Title: yphF (ABC transporter periplasmic-binding protein YphF), Escherichia coli

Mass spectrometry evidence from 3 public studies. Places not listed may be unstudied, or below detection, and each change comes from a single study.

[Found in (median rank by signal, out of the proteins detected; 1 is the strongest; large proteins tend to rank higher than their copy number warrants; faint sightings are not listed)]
cultured cells (Escherichia coli with Piromyces finnis): no. 860 of 1600 (1 study)

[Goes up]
hfq deletion vs wild type, in Escherichia coli K-12 MG1655 cells grown in Gutnick minimal medium and nitrogen-starved for 24 h: 2.1-fold (n=3)
tsp deletion vs wild type, in Escherichia coli K-12 MG1655 cells in late stationary phase LB culture: 2.1-fold (n=3)